== CELE_F42A10.5 (Protein CDV3 homolog) in Caenorhabditis elegans ==

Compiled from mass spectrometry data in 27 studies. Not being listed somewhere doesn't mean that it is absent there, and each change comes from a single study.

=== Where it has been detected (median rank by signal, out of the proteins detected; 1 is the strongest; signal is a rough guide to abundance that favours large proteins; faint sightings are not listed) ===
- whole animal | #430 of 4300 (5 studies, 66 to 860)
- gonad | #400 of 2500 (1 study)
- young adult | #620 of 4900 (3 studies, 220 to 2900)
- whole body | #620 of 4900 (6 studies, 280 to 900)
- whole organism | #570 of 3800 (7 studies, 180 to 960)
- adult worm | #420 of 2100 (1 study)
- L4 larva | #590 of 1700 (1 study)
- intestine | #680 of 2100 (1 study)
- embryo | #670 of 1900 (1 study)
- dauer larva | #1000 of 3100 (1 study)
- larva | #1100 of 3300 (1 study)
- whole worm | #820 of 1400 (1 study)

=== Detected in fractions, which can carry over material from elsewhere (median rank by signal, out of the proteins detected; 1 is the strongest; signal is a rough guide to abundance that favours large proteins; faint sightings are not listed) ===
- whole-animal lysate, soluble fraction | #720 of 4000 (1 study)

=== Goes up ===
- whole adult C. elegans worms; day 5 vs day 1 of adulthood, wild type: 2.3× (n=4)
- whole adult C. elegans worms; daf-2(e1370) vs wild type, both at day 15 of adulthood: 1.8× (n=4)

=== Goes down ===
- whole adult Caenorhabditis elegans worms fed E. coli HT115; adult day 12 vs adult day 2, both control RNAi: 1.5× (n=5)

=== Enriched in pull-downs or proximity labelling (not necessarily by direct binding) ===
- streptavidin pull-downs from Caenorhabditis elegans worms; UFD-3 TurboID pull-down vs no TurboID control: 7.3× (n=3)
- oligo(dT) pull-downs from young adult wild-type Caenorhabditis elegans worms; UV-crosslinked vs non-crosslinked oligo(dT) capture, wild type: 8.7× (n=2)
- oligo(dT) pull-downs from young adult vhl-1(ok161) mutant Caenorhabditis elegans worms; UV-crosslinked vs non-crosslinked oligo(dT) capture, vhl-1(ok161) mutant: 17× (n=2)

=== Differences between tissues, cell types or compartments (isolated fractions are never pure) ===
- Caenorhabditis elegans; gonad vs intestine, single-worm tissue: 1.7× higher (n=6)
- Caenorhabditis elegans; gonad vs intestine: 3.6× higher (n=3)